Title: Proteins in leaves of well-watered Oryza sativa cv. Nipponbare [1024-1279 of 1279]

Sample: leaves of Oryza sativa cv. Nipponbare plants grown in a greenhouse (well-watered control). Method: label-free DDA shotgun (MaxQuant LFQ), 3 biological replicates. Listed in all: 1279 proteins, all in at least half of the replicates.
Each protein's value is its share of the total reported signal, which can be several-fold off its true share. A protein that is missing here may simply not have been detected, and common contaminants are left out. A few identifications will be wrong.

1024. prx20 – Peroxidase | 33 ppm
1025. OgGSTZ2 – Glutathione S-transferase zeta | 33 ppm
1026. A0A0E0JNF7 – Malic enzyme | 33 ppm
1027. OsI_15553 – Uncharacterized protein | 33 ppm
1028. Os04g0661300 – Os04g0661300 protein | 33 ppm, found in 2 of 3
1029. I1PSI6 – AIG1-type G domain-containing protein | 33 ppm, found in 2 of 3
1030. SPDSYN1 – Spermidine synthase 1 | 33 ppm, found in 2 of 3
1031. PDIL2-1 – Protein disulfide isomerase-like 2-1 | 33 ppm
1032. P0613B07.138 – Glucose-6-phosphate 1-dehydrogenase | 32 ppm
1033. OSJNBa0032G11.21 – Putative ribosomal S1 protein (With alternative splicing) | 32 ppm, found in 2 of 3
1034. TUBA – Tubulin alpha-2 chain | 32 ppm
1035. LOC_Os12g01260 – Protein transport protein Sec61 subunit beta | 32 ppm, found in 2 of 3
1036. Os02g0557700 – Os02g0557700 protein | 32 ppm
1037. GLB – Nitrogen regulatory protein P-II homolog | 31 ppm
1038. Os02g0332200 – T-complex protein 1 subunit delta | 31 ppm, found in 2 of 3
1039. prx41 – Peroxidase | 31 ppm, found in 2 of 3
1040. ACT2 – Actin-2 | 31 ppm, found in 2 of 3
1041. OSJNBa0090O10.7 – Heat shock 70 KD protein, mitochondrial | 31 ppm
1042. Os04g0685800 – Os04g0685800 protein | 31 ppm, found in 2 of 3
1043. DVR – Divinyl chlorophyllide a 8-vinyl-reductase, chloroplastic | 31 ppm
1044. Os05g0490100 – Os05g0490100 protein | 31 ppm, found in 2 of 3
1045. I1R6K8 – RRM domain-containing protein | 31 ppm, found in 2 of 3
1046. orp1 – Tryptophan synthase | 31 ppm
1047. OsI_11221 – 4-coumarate--CoA ligase | 31 ppm, found in 2 of 3
1048. Os01g0710700 – Phospholipase A1-II 5 | 30 ppm
1049. MSRB5 – Peptide methionine sulfoxide reductase B5 | 30 ppm, found in 2 of 3
1050. Os07g0549700 – Probable V-type proton ATPase subunit H | 30 ppm
1051. LOC_Os12g01520 – Ubiquitin-activating enzyme E1 2, putative, expressed | 30 ppm
1052. LOC_Os11g07670 – Dirigent protein | 30 ppm, found in 2 of 3
1053. Os05g0569200 – DUF3143 domain-containing protein | 30 ppm
1054. SDH5 – Succinate dehydrogenase subunit 5, mitochondrial | 30 ppm, found in 2 of 3
1055. OZS – Ozone-responsive stress related protein | 30 ppm, found in 2 of 3
1056. A0A0E0JRD4 – DUF7148 domain-containing protein | 30 ppm, found in 2 of 3
1057. Os07g0490400 – Peptidylprolyl isomerase | 30 ppm, found in 2 of 3
1058. Os03g0606200 – Os03g0606200 protein | 30 ppm
1059. I1P526 – Rieske domain-containing protein | 30 ppm
1060. Q7XU28 – acetylglutamate kinase | 30 ppm
1061. Os09g0411650 – Os09g0411650 protein | 30 ppm
1062. LOC_Os03g50080 – Peptidylprolyl isomerase | 29 ppm, found in 2 of 3
1063. a2 – Plasma membrane ATPase | 29 ppm, found in 2 of 3
1064. OSJNBa0029P16.14 – V-type proton ATPase subunit a | 29 ppm
1065. LKHA4 – Leucine aminopeptidase | 29 ppm, found in 2 of 3
1066. Os03g0733400/Os05g0239150 – Zinc finger BED domain-containing protein RICESLEEPER 2 | 29 ppm
1067. OsJ_06215 – Putative branched-chain amino acid aminotransferase | 29 ppm, found in 2 of 3
1068. OsI_26976 – Chloroplast 29 kDa ribonucleoprotein | 29 ppm
1069. Os05g0104800 – Eukaryotic translation initiation factor 3 subunit F | 29 ppm, found in 2 of 3
1070. P0453E03.109 – Os07g0661700 protein | 28 ppm
1071. Os07g0694000 – Phosphoinositide phospholipase C | 28 ppm
1072. Os04g0282400 – Flowering-promoting factor 1-like protein 4 | 28 ppm, found in 2 of 3
1073. Os02g0804500 – Os02g0804500 protein | 28 ppm, found in 2 of 3
1074. OsRPN11 – 26S proteasome regulatory particle non-ATPase subunit11 | 28 ppm
1075. NAP1;1 – Nucleosome assembly protein 1;1 | 28 ppm, found in 2 of 3
1076. Os08g0434300 – Malate dehydrogenase | 28 ppm
1077. OsASL1 – Argininosuccinate lyase | 28 ppm
1078. LOC_Os10g34180 – Nascent polypeptide-associated complex subunit beta | 28 ppm
1079. LOC_Os12g05050 – Os12g0145100 protein | 28 ppm, found in 2 of 3
1080. Os02g0677600 – Os02g0677600 protein | 27 ppm
1081. LOC127760832 – Cupin type-2 domain-containing protein | 27 ppm, found in 2 of 3
1082. OsI_09161 – Uncharacterized protein | 27 ppm
1083. AMI1 – Amidase 1 | 27 ppm, found in 2 of 3
1084. OSJNBa0072I06.32 – Os07g0607800 protein | 27 ppm
1085. OsI_11099 – Rhodanese domain-containing protein | 27 ppm
1086. UGD1 – UDP-glucose 6-dehydrogenase 1 | 27 ppm, found in 2 of 3
1087. I1PLX2 – PDZ domain-containing protein | 26 ppm, found in 2 of 3
1088. OJ1066_B03.121-1 – Os08g0154300 protein | 26 ppm
1089. B1099D03.28 – phosphoribosylformylglycinamidine synthase | 26 ppm, found in 2 of 3
1090. I1PZE0 – Proteasome subunit beta | 26 ppm, found in 2 of 3
1091. Os02g0100300 – Os02g0100300 protein | 26 ppm, found in 2 of 3
1092. HCF101 – Fe-S cluster assembly factor HCF101, chloroplastic | 26 ppm, found in 2 of 3
1093. zds – Zeta-carotene desaturase | 26 ppm, found in 2 of 3
1094. Os02g0762100 – 4-hydroxy-4-methyl-2-oxoglutarate aldolase | 26 ppm, found in 2 of 3
1095. OsI_00064 – Uncharacterized protein | 26 ppm
1096. SECY – Preprotein translocase subunit SECY, chloroplastic | 26 ppm, found in 2 of 3
1097. Os03g0823200 – Os03g0823100 protein | 26 ppm
1098. OsJ_07472 – ACT domain-containing protein | 26 ppm
1099. Os09g0465600 – Glucose-6-phosphate isomerase | 25 ppm
1100. B9FH15 – Uncharacterized protein | 25 ppm
1101. I1NJW9 – SUF system FeS cluster assembly SufBD core domain-containing protein | 25 ppm, found in 2 of 3
1102. OEP21 – Outer envelope pore protein 21, chloroplastic | 25 ppm, found in 2 of 3
1103. OSJNBa0006A01.21 – OSJNBa0006A01.21 protein | 25 ppm, found in 2 of 3
1104. A2X6K4 – Uncharacterized protein | 25 ppm, found in 2 of 3
1105. OsJ_24005 – Clu domain-containing protein | 25 ppm
1106. Os07g0573800 – Os07g0573800 protein | 25 ppm, found in 2 of 3
1107. LOC_Os12g32240 – Eukaryotic translation initiation factor 5A | 24 ppm, found in 2 of 3
1108. OsJ_04149 – Ferredoxin | 24 ppm, found in 2 of 3
1109. Os05g0553700 – Os05g0553700 protein | 24 ppm, found in 2 of 3
1110. PSBS2 – Photosystem II 22 kDa protein 2, chloroplastic | 24 ppm, found in 2 of 3
1111. FLO7 – 2-oxoadipate dioxygenase/decarboxylase, chloroplastic/amyloplastic | 24 ppm
1112. Os04g0527800 – Os04g0527800 protein | 24 ppm
1113. OsI_38782 – Importin subunit beta-1/Transportin-1-like TPR repeats domain-containing protein | 24 ppm, found in 2 of 3
1114. OsJ_32527 – Eukaryotic translation initiation factor 3 subunit B | 24 ppm, found in 2 of 3
1115. Os05g0157200 – Os05g0157200 protein | 24 ppm, found in 2 of 3
1116. CML7 – Probable calcium-binding protein CML7 | 23 ppm, found in 2 of 3
1117. B9F2H4 – Protein TIC 20 | 23 ppm, found in 2 of 3
1118. LOC_Os03g19290 – Mitochondrial import inner membrane translocase subunit Tim17/Tim22/Tim23 family protein, putative, expressed | 23 ppm, found in 2 of 3
1119. VTE4 – Probable tocopherol O-methyltransferase, chloroplastic | 23 ppm, found in 2 of 3
1120. DAPB1 – Probable 4-hydroxy-tetrahydrodipicolinate reductase 1, chloroplastic | 23 ppm, found in 2 of 3
1121. Os07g0205000 – Cytochrome b-c1 complex subunit 7 | 23 ppm, found in 2 of 3
1122. A0A0E0LEG8 – Phosphoglycerate kinase | 23 ppm, found in 2 of 3
1123. AOC – Allene oxide cyclase, chloroplastic | 23 ppm, found in 2 of 3
1124. Os05g0101200 – Os05g0101200 protein | 23 ppm, found in 2 of 3
1125. OsI_19570 – RanBD1 domain-containing protein | 23 ppm, found in 2 of 3
1126. Os02g0576700 – NAP1-related protein 2 | 23 ppm, found in 2 of 3
1127. TUBA1 – Tubulin alpha-1 chain | 23 ppm
1128. I1NNX5 – Ubiquitin carboxyl-terminal hydrolase | 22 ppm, found in 2 of 3
1129. HSP17.9A/HSP17.7 – 17.9 kDa class I heat shock protein | 22 ppm, found in 2 of 3
1130. TPP2 – Tripeptidyl-peptidase 2 | 22 ppm, found in 2 of 3
1131. RPN10 – 26S proteasome non-ATPase regulatory subunit 4 homolog | 22 ppm, found in 2 of 3
1132. Q2QWU7 – Dihydrolipoamide acetyltransferase component of pyruvate dehydrogenase complex | 22 ppm
1133. EGY3 – Probable zinc metalloprotease EGY3, chloroplastic | 22 ppm
1134. P0428D12.115 – Putative valyl-tRNA synthetase | 22 ppm, found in 2 of 3
1135. P0402A09.25 – Translocon-associated protein subunit beta | 22 ppm
1136. Os07g0147900 – Ferredoxin--NADP reductase, embryo isozyme, chloroplastic | 22 ppm, found in 2 of 3
1137. Os04g0513000 – Os04g0513000 protein | 21 ppm
1138. B8ABN9 – Uncharacterized protein | 21 ppm, found in 2 of 3
1139. LOC_Os10g42540 – NADH-ubiquinone oxidoreductase, putative, expressed | 21 ppm, found in 2 of 3
1140. Os03g0776000 – Glucose-6-phosphate isomerase, cytosolic A | 21 ppm, found in 2 of 3
1141. Os12g0608600 – Sulfurtransferase | 21 ppm
1142. Q9SDG5 – Isocitrate dehydrogenase | 21 ppm, found in 2 of 3
1143. Os05g0268500 – Carboxypeptidase | 21 ppm, found in 2 of 3
1144. PAP3 – Probable plastid-lipid-associated protein 3, chloroplastic | 21 ppm, found in 2 of 3
1145. PPT1 – Phosphoenolpyruvate/phosphate translocator 1, chloroplastic | 21 ppm, found in 2 of 3
1146. Os09g0514600 – Os09g0514600 protein | 21 ppm, found in 2 of 3
1147. I1Q644 – Small ribosomal subunit protein uS14c | 21 ppm, found in 2 of 3
1148. Os01g0552300 – Probable protein phosphatase 2C 5 | 20 ppm, found in 2 of 3
1149. TPR3 – Protein TPR3 | 20 ppm, found in 2 of 3
1150. OsI_35637 – Sucrose-phosphate synthase | 20 ppm, found in 2 of 3
1151. LOC_Os03g42220 – Os03g0619400 protein | 20 ppm
1152. RIC1 – Ras-related protein RIC1 | 20 ppm
1153. Os08g0440100 – Os08g0440100 protein | 20 ppm, found in 2 of 3
1154. OsI_15134 – Amine oxidase | 20 ppm, found in 2 of 3
1155. GF14A – 14-3-3-like protein GF14-A | 20 ppm, found in 2 of 3
1156. A2XLW7 – DUF3700 domain-containing protein | 20 ppm, found in 2 of 3
1157. OsI_03844 – glycerophosphodiester phosphodiesterase | 19 ppm, found in 2 of 3
1158. OsI_20515 – UspA domain-containing protein | 19 ppm, found in 2 of 3
1159. Os05g0400400 – Os05g0400400 protein | 19 ppm, found in 2 of 3
1160. B8AF48 – K Homology domain-containing protein | 19 ppm, found in 2 of 3
1161. OJ1559_F09.109 – Os07g0208000 protein | 19 ppm, found in 2 of 3
1162. B9ET62 – Os01g0764900 protein | 19 ppm, found in 2 of 3
1163. Os09g0315700 – phosphoenolpyruvate carboxylase | 19 ppm
1164. PDS – 15-cis-phytoene desaturase, chloroplastic/chromoplastic | 19 ppm
1165. OsI_21330 – RING-type domain-containing protein | 19 ppm, found in 2 of 3
1166. ndhK – NAD(P)H-quinone oxidoreductase subunit K, chloroplastic | 19 ppm
1167. A2YGN8 – 26S proteasome non-ATPase regulatory subunit 2 homolog | 19 ppm
1168. MCCA – Methylcrotonoyl-CoA carboxylase subunit alpha, mitochondrial | 19 ppm
1169. OsI_09424 – Uncharacterized protein | 19 ppm, found in 2 of 3
1170. OsJ_15214 – Methyltransferase type 11 domain-containing protein | 18 ppm, found in 2 of 3
1171. OsJ_20585 – demethylphylloquinone reductase | 18 ppm, found in 2 of 3
1172. CBP1 – Serine carboxypeptidase 1 | 18 ppm
1173. Os02g0774100 – Thioredoxin-like 3-1, chloroplastic | 18 ppm, found in 2 of 3
1174. OSJNBb0015I02.18 – Putative iron-sulfur cluster-binding protein | 18 ppm, found in 2 of 3
1175. OsRPN8 – 26S proteasome regulatory particle non-ATPase subunit8 | 18 ppm
1176. Os04g0635700 – OSJNBa0043L09.26 protein | 18 ppm
1177. OsJ_21631 – Aspartate aminotransferase | 18 ppm, found in 2 of 3
1178. Q6F3B0 – DnaJ protein, putative, expressed | 17 ppm
1179. I1NL45 – Uncharacterized protein | 17 ppm, found in 2 of 3
1180. Os01g0255000 – Os01g0255000 protein | 17 ppm, found in 2 of 3
1181. Os04g0617900 – Germin-like protein 4-1 | 17 ppm, found in 2 of 3
1182. LOC_Os03g07910 – Hydrolase, carbon-nitrogen family protein, expressed | 17 ppm, found in 2 of 3
1183. OsJ_20552 – Uncharacterized protein | 17 ppm, found in 2 of 3
1184. LOC_Os12g32986 – Hsp90 protein, expressed | 17 ppm
1185. Os04g0528100 – OSJNBa0038O10.25 protein | 17 ppm, found in 2 of 3
1186. Q7XBT1 – NADH dehydrogenase [ubiquinone] 1 alpha subcomplex subunit 12 | 17 ppm, found in 2 of 3
1187. Os08g0112600 – Os08g0112600 protein | 17 ppm, found in 2 of 3
1188. LOC_Os03g21460 – Hydroxyacylglutathione hydrolase, putative, expressed | 17 ppm, found in 2 of 3
1189. P0575F10.14 – Os02g0123500 protein | 17 ppm, found in 2 of 3
1190. OsI_33501 – Uncharacterized protein | 16 ppm, found in 2 of 3
1191. Os02g0686600 – Os02g0686600 protein | 16 ppm, found in 2 of 3
1192. VDAC3 – Mitochondrial outer membrane protein porin 3 | 16 ppm, found in 2 of 3
1193. OsJ_28324 – Carbohydrate kinase PfkB domain-containing protein | 16 ppm, found in 2 of 3
1194. LOC_Os12g37650 – Expressed protein | 16 ppm, found in 2 of 3
1195. eIF3a – Eukaryotic translation initiation factor 3 subunit A | 16 ppm, found in 2 of 3
1196. OsI_15137 – Tr-type G domain-containing protein | 16 ppm, found in 2 of 3
1197. B8B9D0 – RRM domain-containing protein | 16 ppm, found in 2 of 3
1198. A0A0E0LPM5 – Stress-related protein | 16 ppm, found in 2 of 3
1199. A0A0E0KWV2 – NADPH-protochlorophyllide oxidoreductase | 16 ppm
1200. Q10PD0 – Purple acid phosphatase | 16 ppm, found in 2 of 3
1201. Os05g0105000 – Methionine S-methyltransferase | 16 ppm, found in 2 of 3
1202. Os08g0464000 – Os08g0464000 protein | 16 ppm, found in 2 of 3
1203. Os01g0924900 – Os01g0924900 protein | 16 ppm, found in 2 of 3
1204. OsJ_24188 – Plastid lipid-associated protein/fibrillin conserved domain-containing protein | 16 ppm, found in 2 of 3
1205. Os01g0652600 – Ketol-acid reductoisomerase | 15 ppm, found in 2 of 3
1206. Os10g0509200 – Os10g0509200 protein | 15 ppm
1207. MTK1/MTK2 – Methylthioribose kinase 1 | 15 ppm
1208. LOC_Os10g30580 – Cell division cycle protein 48, putative, expressed | 15 ppm, found in 2 of 3
1209. Os08g0548900 – Proteasome subunit alpha type-7-A | 15 ppm, found in 2 of 3
1210. BGLU5 – Beta-glucosidase 5 | 15 ppm, found in 2 of 3
1211. FPPS1 – Farnesyl diphosphate synthase | 15 ppm, found in 2 of 3
1212. I1P1T4 – Isopropylmalate dehydrogenase-like domain-containing protein | 15 ppm, found in 2 of 3
1213. LOC_Os03g59220 – Cytochrome b-c1 complex subunit 7 | 15 ppm, found in 2 of 3
1214. Q6Z7B3 – Os02g0115600 protein | 15 ppm, found in 2 of 3
1215. Os01g0871500 – Os01g0871500 protein | 14 ppm, found in 2 of 3
1216. P0552F09.120 – Putative alanine aminotransferase | 14 ppm, found in 2 of 3
1217. OSJNBa0014O06.18 – Putative methionyl-tRNA synthetase | 14 ppm, found in 2 of 3
1218. Os06g0538000 – T-complex protein 1 subunit gamma | 14 ppm, found in 2 of 3
1219. B9F5B9 – GST C-terminal domain-containing protein | 14 ppm, found in 2 of 3
1220. I1R5I0 – Uncharacterized protein | 14 ppm, found in 2 of 3
1221. LOC_Os11g47820 – Glucan endo-1,3-beta-glucosidase (Ec 3.2.1.39) ((1-3)-beta-glucan endohydrolase) ((1-3)-beta-glucanase) (Beta-1,3-endoglucanase) | 14 ppm, found in 2 of 3
1222. OsJ_10236 – EF-hand domain-containing protein | 14 ppm, found in 2 of 3
1223. CPK1 – Calcium-dependent protein kinase 1 | 14 ppm, found in 2 of 3
1224. A0A0E0L7E8 – 3-phosphoshikimate 1-carboxyvinyltransferase | 13 ppm, found in 2 of 3
1225. RACK1B – Small ribosomal subunit protein RACK1y | 13 ppm, found in 2 of 3
1226. OSL2 – Gamma-aminobutyrate transaminase 1, mitochondrial | 13 ppm, found in 2 of 3
1227. A0A0P0Y7U2 – Os12g0183100 protein | 13 ppm, found in 2 of 3
1228. Os04g0565400 – Glycosyltransferase | 13 ppm, found in 2 of 3
1229. Q6H6D3 – Peptidylprolyl isomerase | 12 ppm, found in 2 of 3
1230. Q7XS47 – Os04g0607000 protein | 12 ppm, found in 2 of 3
1231. Os04g0227500 – Os04g0227500 protein | 12 ppm, found in 2 of 3
1232. Q69RG8 – Os07g0464600 protein | 12 ppm, found in 2 of 3
1233. A0A0E0JJ03 – Uncharacterized protein | 12 ppm, found in 2 of 3
1234. Os01g0916200 – Os01g0916200 protein | 12 ppm, found in 2 of 3
1235. Os01g0821700 – Os01g0821700 protein | 12 ppm, found in 2 of 3
1236. Os08g0282400 – Os08g0282400 protein | 12 ppm, found in 2 of 3
1237. OJ1124_G07.11 – Sucrase-like protein | 12 ppm, found in 2 of 3
1238. OsI_07859 – glycerophosphodiester phosphodiesterase | 11 ppm, found in 2 of 3
1239. A0A0E0MH73 – SS18 N-terminal domain-containing protein | 11 ppm, found in 2 of 3
1240. AMT1-1 – Ammonium transporter 1 member 1 | 11 ppm, found in 2 of 3
1241. Os01g0753100 – Enoyl reductase (ER) domain-containing protein | 11 ppm, found in 2 of 3
1242. Q84LG6 – Eukaryotic translation initiation factor 3 subunit C | 11 ppm, found in 2 of 3
1243. PDC2 – Pyruvate decarboxylase 2 | 11 ppm, found in 2 of 3
1244. I1P481 – ArsA/GET3 Anion-transporting ATPase-like domain-containing protein | 11 ppm, found in 2 of 3
1245. Os02g0188000 – Glycosyltransferase | 11 ppm, found in 2 of 3
1246. OSJNBb0073N24.24 – Malic enzyme | 11 ppm
1247. Os06g0133900 – 3-phosphoshikimate 1-carboxyvinyltransferase | 11 ppm, found in 2 of 3
1248. A0A0E0KNB7 – Uncharacterized protein | 11 ppm
1249. P0524G08.101 – Os07g0640100 protein | 11 ppm, found in 2 of 3
1250. Os04g0376500 – Eukaryotic translation initiation factor 3 subunit H | 11 ppm
1251. Os02g0690800 – Os02g0690800 protein | 10 ppm, found in 2 of 3
1252. LOC_Os03g48480 – Os03g0691400 protein | 10 ppm, found in 2 of 3
1253. Os09g0532700 – Os09g0532700 protein | 10 ppm, found in 2 of 3
1254. Os05g0135800 – Protein kinase | 9.8 ppm, found in 2 of 3
1255. Q2QQM3 – Putative ubiquitin protease | 9.8 ppm, found in 2 of 3
1256. OsJ_08284 – Rubisco LSMT substrate-binding domain-containing protein | 9.6 ppm, found in 2 of 3
1257. Os02g0234800 – Os02g0234800 protein | 9.5 ppm
1258. Os12g0429200 – Beta-galactosidase 15 | 9.2 ppm
1259. K0081B11.10 – Eukaryotic translation initiation factor 3 subunit I | 9.2 ppm, found in 2 of 3
1260. Q53ML7 – Os11g0181800 protein | 9.1 ppm, found in 2 of 3
1261. OsRP – cDNA clone:006-212-H08, full insert sequence | 9.1 ppm, found in 2 of 3
1262. OsJ_36694 – adenine phosphoribosyltransferase | 9.1 ppm, found in 2 of 3
1263. Q9LI34 – Importin-alpha re-exporter | 8.8 ppm, found in 2 of 3
1264. Os07g0496200 – Malic enzyme | 8.8 ppm, found in 2 of 3
1265. PYRB – Aspartate carbamoyltransferase, chloroplastic | 8.7 ppm, found in 2 of 3
1266. MFP – Peroxisomal fatty acid beta-oxidation multifunctional protein | 8.3 ppm, found in 2 of 3
1267. Os07g0150100 – Os07g0150100 protein | 7.9 ppm, found in 2 of 3
1268. Os12g0283800 – Os12g0283800 protein | 7.9 ppm, found in 2 of 3
1269. Os09g0556500 – Cysteine--tRNA ligase CPS1 homolog, chloroplastic/mitochondrial | 7.9 ppm, found in 2 of 3
1270. Q6ZDX3 – Os07g0675000 protein | 7.7 ppm, found in 2 of 3
1271. OJ1191_A10.120 – Os08g0525700 protein | 6.9 ppm, found in 2 of 3
1272. P5CS1 – Delta-1-pyrroline-5-carboxylate synthase 1 | 6.5 ppm, found in 2 of 3
1273. MPK2 – Mitogen-activated protein kinase 2 | 6.1 ppm, found in 2 of 3
1274. KIN14L – Kinesin-like protein KIN-14L | 5.9 ppm, found in 2 of 3
1275. MSBP2 – Membrane steroid-binding protein 2 | 5.8 ppm
1276. PUL – Pullulanase | 5.5 ppm, found in 2 of 3
1277. Os07g0689300 – Lon protease homolog, mitochondrial | 4.9 ppm, found in 2 of 3
1278. Q6Z6Y3 – GPI inositol-deacylase | 4.4 ppm, found in 2 of 3
1279. Q6L510 – 60S ribosomal protein L36 | 3.3 ppm, found in 2 of 3